## vtr-7 – Small COPII coat GTPase sar1, Neurospora crassa

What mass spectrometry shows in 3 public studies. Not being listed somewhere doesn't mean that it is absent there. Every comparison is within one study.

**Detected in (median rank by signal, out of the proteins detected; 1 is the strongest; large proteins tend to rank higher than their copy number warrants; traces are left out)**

- cultured cells: no. 460 of 3200 (2 studies, 300 to 610)
- conidia: no. 780 of 3600 (1 study)
- mycelium: no. 990 of 3600 (1 study)